== Os01g0737800 (Protein farnesyltransferase subunit beta) in Oryza sativa ==

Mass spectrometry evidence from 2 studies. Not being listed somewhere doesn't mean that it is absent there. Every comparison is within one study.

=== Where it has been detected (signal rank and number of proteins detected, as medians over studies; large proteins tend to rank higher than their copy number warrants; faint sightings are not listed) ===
- leaf | rank 3400 of 7000 (2 studies, 2900 to 3900)
- seed | rank 3700 of 6000 (1 study)

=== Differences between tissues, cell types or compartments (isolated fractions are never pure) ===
- Oryza sativa; seed vs leaf: 1.8-fold lower (n=3)